ABC-type oligopeptide transporter ABCB9 (ABCB9) in Homo sapiens

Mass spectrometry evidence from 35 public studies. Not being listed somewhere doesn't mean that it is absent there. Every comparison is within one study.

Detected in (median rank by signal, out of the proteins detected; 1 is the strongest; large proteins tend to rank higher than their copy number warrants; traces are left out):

* skull — rank 52 of 3300 (1 study)
* high-grade glioma — rank 92 of 4600 (1 study)
* cardiac organoids — rank 200 of 3700 (1 study)
* carotid atherosclerotic plaque — rank 260 of 4400 (1 study)
* meninges — rank 300 of 3100 (1 study)
* retinal pigment epithelium — rank 1000 of 7100 (1 study)
* blood plasma — rank 260 of 440 (9 studies, middle half 210 to 260)
* drain fluid — rank 640 of 1300 (1 study)
* iPSC-derived retinal pigment epithelium — rank 2000 of 7600 (1 study)
* transplanted colon organoids — rank 2100 of 4700 (1 study)
* cerebral cortex — rank 2400 of 6100 (2 studies, 2300 to 2500)
* white matter — rank 3100 of 6900 (1 study)
* colon organoids — rank 3400 of 7500 (1 study)
* substantia nigra — rank 2900 of 5200 (1 study)
* Merkel cell carcinoma xenograft tumor (Homo sapiens with Mus musculus) — rank 4700 of 11000 (1 study)
* iPSC-derived astrocytes — rank 3600 of 5200 (1 study)
* prefrontal cortex — rank 5000 of 8500 (1 study)

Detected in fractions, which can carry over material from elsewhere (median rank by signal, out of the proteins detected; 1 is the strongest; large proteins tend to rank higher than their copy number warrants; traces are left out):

* primary hepatocytes, culture medium — rank 190 of 870 (1 study)
* blood plasma, depleted of abundant proteins — rank 430 of 3500 (2 studies, 410 to 460)
* engineered vascular tissue, soluble extract — rank 1100 of 8100 (1 study)
* NGP cells, plasma membrane — rank 920 of 5500 (1 study)

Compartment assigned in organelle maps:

* endoplasmic reticulum (UniProt gives lysosome) — iNeurons

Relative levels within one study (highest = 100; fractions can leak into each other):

* HCC1419 cells 100, MCF7 cells 33, MDA-MB-157 cells 31, T47D cells 29, down to CAL-51 cells 18

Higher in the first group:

* Inflachromene (5 days) vs untreated — proliferative early-passage human IMR90 lung fibroblasts — quantified only in Inflachromene (n=3)
* reconditioning with whole blood vs decellularized — tissue-engineered human veins — 8x (n=15)

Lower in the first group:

* LYSET knockout vs wild type — lysosomes purified from human HEK293T cells — 2.3x (n=3)
* ATP6V1E1 knockdown vs non-targeting control — lysosomes isolated by Lyso-IP from human K562 CRISPRi cells (total lysosomal extract) — 1.7x (n=3)
* 12 h after enzymatic dissociation vs undissociated monolayer — human induced pluripotent stem cell-derived retinal pigment epithelium monolayers — 1.4x (n=3)
* 48 h after enzymatic dissociation vs undissociated monolayer — human induced pluripotent stem cell-derived retinal pigment epithelium monolayers — 1.9x (n=3)

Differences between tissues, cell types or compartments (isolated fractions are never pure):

* late vs early endosomes, infected without amphotericin B — Homo sapiens A549 cells — 5.3x higher (n=3)
* isolated cerebral vessels vs bulk cortical tissue — cortical brain tissue of healthy adult humans — 2.9x lower (n=4)